Ubp1 (Upstream-binding protein 1), Mus musculus

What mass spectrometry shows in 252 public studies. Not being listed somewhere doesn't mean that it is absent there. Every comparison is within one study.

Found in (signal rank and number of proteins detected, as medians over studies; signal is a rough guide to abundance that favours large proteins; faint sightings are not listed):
  blood myeloid cells — #1500 of 6000 (1 study)
  reticulocytes — #940 of 1900 (1 study)
  spinal cord stem cell cultures — #2100 of 7700 (1 study)
  dentate gyrus — #1700 of 4700 (1 study)
  embryo head — #2200 of 7400 (1 study)
  retinal progenitor cells — #1700 of 4700 (1 study)
  lung adenocarcinoma cells — #2000 of 5500 (1 study)
  muscle stem cells — #2300 of 6900 (1 study)
  B cells — #2400 of 6800 (2 studies, 1700 to 3000)
  ML-1 cells — #2600 of 7000 (1 study)
  Hepa 1-6 cells — #2100 of 4500 (1 study)
  Th17 cells — #2500 of 6000 (1 study)
  pancreas — #2700 of 7400 (2 studies, 1400 to 4100)
  fetal liver HSPCs — #2000 of 3800 (1 study)
  pancreatic epithelial cells — #2500 of 5400 (1 study)
  activated B cells — #3100 of 7800 (2 studies, 2100 to 4000)
  blood progenitor cells — #3200 of 8300 (1 study)
  fibroblasts — #3200 of 7900 (1 study)
  neural retina — #2800 of 6200 (2 studies, 2500 to 3200)
  γδT17 cells — #2800 of 6100 (1 study)
  immortalized bone marrow-derived macrophages — #2600 of 5100 (1 study)
  cardiac outflow tract — #2900 of 6200 (1 study)
  marginal zone B cells — #2600 of 4900 (1 study)
  splenic marginal zone B cells — #2600 of 4900 (1 study)
  anterior presomitic mesoderm — #3300 of 7500 (1 study)
  cortical neurons (Mus musculus with West Nile virus) — #2700 of 4800 (1 study)
  colon epithelial cells — #3100 of 6800 (3 studies, 3100 to 4000)
  neural stem cells — #3000 of 6000 (2 studies, 2100 to 3800)
  forebrain — #3400 of 7600 (1 study)
  pluripotent stem cells — #3200 of 7000 (1 study)
  primary myoblasts — #3000 of 6000 (1 study)
  morula — #2200 of 3300 (1 study)
  kidney glomerulus — #3700 of 8800 (1 study)
  bone marrow neutrophils — #2500 of 4100 (2 studies, 2300 to 2800)
  peritoneal macrophages — #3300 of 6800 (1 study)
  glomerulus — #3400 of 7400 (2 studies, 2600 to 4200)
  embryonic stem cells — #2900 of 5300 (13 studies, middle half 2400 to 3000)
  retina — #3400 of 7300 (3 studies, 3300 to 5100)
  spinal cord neural stem cells — #2900 of 5400 (1 study)
  liver endothelial cells — #2600 of 4100 (1 study)
  cultured microglia — #3400 of 7000 (1 study)
  Hoxb8-derived neutrophils — #2500 of 3900 (1 study)
  ovary — #3400 of 6900 (2 studies, 3000 to 3800)
  CGR8 cells — #3200 of 6000 (1 study)
  astrocytes — #3400 of 6800 (2 studies, 2600 to 4100)
  B16 cells — #3100 of 5600 (1 study)
  mast cells — #3300 of 6600 (1 study)
  preCFU-E bone marrow progenitors — #2800 of 4400 (1 study)
  lymph node T cells — #3500 of 7000 (1 study)
  B16-F10 cells — #3600 of 7400 (1 study)
  cortical GFP-negative cells — #2600 of 3900 (2 studies, 2000 to 3200)
  hippocampal neurons — #3600 of 7300 (2 studies, 3400 to 3800)
  CD4+ T cells — #3300 of 6100 (7 studies, 320 to 5300)
  kidney — #3600 of 7100 (6 studies, 2700 to 6800)
  mini-oocytes — #3300 of 6000 (1 study)
  lung fibroblasts — #3600 of 7100 (1 study)
  T cells — #3300 of 6100 (3 studies, 2800 to 4800)
  cortical neurons — #3300 of 6000 (5 studies, 2100 to 4800)
  prefrontal cortex — #3400 of 6300 (2 studies, 3300 to 3400)
  C2C12 cells — #3600 of 7200 (1 study)
  primary neurons — #4100 of 9200 (1 study)
  spinal cord macrophages — #3900 of 8400 (1 study)
  spleen B cells — #3300 of 5900 (2 studies)
  podocytes — #3700 of 7400 (1 study)
  somites — #3700 of 7500 (1 study)
  E0771 cells — #3400 of 6000 (1 study)
  macrophages — #3200 of 5500 (2 studies, 3000 to 3500)
  spleen — #4000 of 8100 (7 studies, 2200 to 5200)
  hippocampus — #3600 of 6700 (9 studies, middle half 3300 to 4600)
  CD8+ T cells — #3700 of 7100 (7 studies, 3000 to 4400)
  brown adipose tissue — #3500 of 6100 (3 studies, 3400 to 5400)
  neocortex — #3200 of 5100 (1 study)
  hepatocytes — #3900 of 7700 (2 studies, 3800 to 4000)
  cerebellum — #3600 of 6600 (3 studies, 2800 to 3700)
  neuroblastoma tumor — #4100 of 8200 (2 studies, 3700 to 4500)
  Th2 cells — #3800 of 7200 (2 studies, 3200 to 4500)
  preMegE bone marrow progenitors — #3000 of 4200 (1 study)
  embryonic fibroblasts — #3700 of 6600 (12 studies, middle half 3300 to 4100)
  liver — #3700 of 6400 (29 studies, middle half 3300 to 4400)
  heart — #3600 of 6000 (2 studies, 3000 to 4100)
  embryonic cerebral cortex — #3600 of 6200 (2 studies, 3100 to 4100)
  splenic red pulp macrophages — #3700 of 6400 (1 study)
  posterior presomitic mesoderm — #4000 of 7400 (1 study)
  large intestine — #4000 of 7300 (1 study)
  hypothalamus — #3900 of 7100 (3 studies, 3600 to 3900)
  brain — #3900 of 6700 (19 studies, middle half 3000 to 4300)
  lung tumor — #3500 of 5500 (1 study)
  cerebral cortex — #3900 of 6800 (7 studies, 3000 to 4700)
  microglia — #3900 of 6700 (6 studies, 3400 to 4500)
  small cell lung cancer cells — #3600 of 5700 (1 study)
  small intestine — #3700 of 6000 (2 studies, 3300 to 4200)
  midbrain — #3500 of 5100 (1 study)
  intestine — #4300 of 7800 (2 studies, 3500 to 5000)
  striatum — #4100 of 7200 (4 studies, 3300 to 6100)
  hepatoma cells — #4500 of 8600 (1 study)
  Neuro-2a cells — #4200 of 7200 (2 studies, 4100 to 4200)
  pericytes — #3500 of 5000 (1 study)
  pancreatic cancer organoids — #3500 of 5100 (1 study)
  lung — #4300 of 7400 (8 studies, middle half 3600 to 4600)
  cancer-associated fibroblasts — #3700 of 5500 (1 study)
  BV-2 cells — #4500 of 8100 (1 study)
  colon — #4700 of 8800 (3 studies, 4700 to 4800)
  NIH-3T3 cells — #4000 of 6200 (2 studies, 3300 to 4600)
  diaphragm — #4000 of 6100 (1 study)
  glomeruli — #5000 of 9700 (1 study)
  thymus — #4600 of 7900 (2 studies, 4100 to 5000)
  MutuDC cells — #4100 of 6400 (1 study)
  liver sinusoidal endothelial cells — #4100 of 6500 (1 study)
  AML cells — #3900 of 5600 (1 study)
  bone marrow-derived macrophages — #4100 of 6200 (3 studies, 3600 to 5300)
  colon epithelium (Mus musculus with Citrobacter rodentium) — #4100 of 6300 (1 study)
  gonadal white adipocytes — #4600 of 7600 (1 study)
  cytotoxic T cells — #4300 of 6800 (3 studies, 3900 to 4500)
  pancreatic islets — #4900 of 8500 (2 studies, 4400 to 5300)
  pancreatic cancer cells — #4500 of 7100 (1 study)
  thoracic aorta — #4800 of 7900 (1 study)
  thalamus — #5100 of 8800 (1 study)
  brain endothelial cells — #4700 of 7200 (1 study)
  mammary xenograft tumor (Homo sapiens with Mus musculus) — #5000 of 8100 (1 study)
  MIN6 cells — #5100 of 8300 (1 study)
  IMG microglial cells — #5100 of 8100 (1 study)
  intestinal epithelial cells — #4800 of 7300 (1 study)
  stomach — #5000 of 7700 (3 studies, 3800 to 5700)
  spermatogonia — #5000 of 7300 (1 study)
  visceral adipose tissue — #5700 of 8700 (1 study)
  subcutaneous adipose tissue — #5900 of 8700 (1 study)

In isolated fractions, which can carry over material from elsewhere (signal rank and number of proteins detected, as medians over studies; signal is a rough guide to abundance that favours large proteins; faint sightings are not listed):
  embryonic fibroblasts, chromatin gradient fraction 5 — #160 of 570 (1 study)
  embryonic stem cells, nucleus — #1500 of 6700 (1 study)
  brain microvessels, microvascular fragments — #2300 of 9100 (1 study)

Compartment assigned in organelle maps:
  nuclear chromatin — E14TG2a cells
  chromatin — E14TG2a cells

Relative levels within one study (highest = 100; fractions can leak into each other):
  fractions of neural stem cells: nucleus 100, whole 31, cytosol 25

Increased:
  female 1.8 XX mouse embryonic stem cells | XO vs XX wild type | 1.7-fold (n=6)
  neutrophils differentiated from mouse Hoxb8 cells for 4 days vs mouse Hoxb8 cell-derived progenitors, before differentiation | day 4 neutrophils vs day 0 progenitors, control cells | 1.8-fold (n=3)
  immortalized mouse macrophages (wild type) | LPS (24 h) vs untreated | 3.4-fold (n=3)

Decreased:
  B cells purified from lymph nodes of adult C57BL/6 mice | anti-IgM + anti-CD40 + IL-4 (40 h) vs naive | 1.5-fold (n=3)
  B cells purified from lymph nodes of adult C57BL/6 mice | anti-IgM + IL-4 (40 h) vs naive | 1.5-fold (n=3)
  single pre-implantation mouse embryos | mTOR inhibitor (5 days) vs normal E4.5 | 2.8-fold (n=4)
  membrane fraction of bone marrow cells from INR leukemic mice co-cultured with bone marrow endothelial cells | Compound 27 Elovl1 inhibitor (7 days) vs vehicle | 1.8-fold (n=3)
  in vitro-differentiated OT-I effector cytotoxic T lymphocytes from mouse splenocytes | actinomycin D vs DMSO in anti-CD3-stimulated cells (4 h) | 1.9-fold (n=4)
  heart tissue of mice | heterozygous Chchd10 mutant knock-in vs wild type | 1.4-fold (n=4)
  oocytes isolated from mouse ovaries | postnatal day 15 vs day 10 | 1.5-fold (n=6)
  RAW264.7-Dox-Cas9 mouse macrophage cells with Cas9 induced by doxycycline | LPS vs untreated, in ROSA control knockout cells | 1.5-fold (n=3)
  sorted male germ cells from mouse testis | early pachytene vs zygotene spermatocytes | 1.9-fold (n=3)

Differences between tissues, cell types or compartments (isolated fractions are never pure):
  Mus musculus | dorsal spinal cord vs dorsal root ganglia | 2.1-fold higher (n=6)
  fractions of E14 mouse embryonic stem cells | nuclear extract vs cytosolic fraction | quantified only in Nuclear extract (n=2)
  mouse neural stem cells | nucleus vs whole cell input | 3.3-fold higher (n=4)
  mouse neural stem cells | nucleus vs cytosol | 3.9-fold higher (n=4)

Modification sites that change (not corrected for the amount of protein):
  S51 phosphorylation (UID121789): mouse IB10 embryonic stem cells | 0.1 Gy X-rays vs unirradiated, 24 h after irradiation | 3.2-fold higher (n=6)
  S54 phosphorylation (Q811S7): ULK1/ULK2 double knockout mouse embryonic fibroblasts | HBSS starvation (1 h) vs fed DMEM, in ULK1-re-expressing cells | 2.2-fold higher (n=5)
  S54 phosphorylation (Q811S7): hippocampus of adult male C57BL/6N mice | pilocarpine-induced status epilepticus vs mock treatment, both 4 h after, diazepam given to both | 1.8-fold higher (n=4)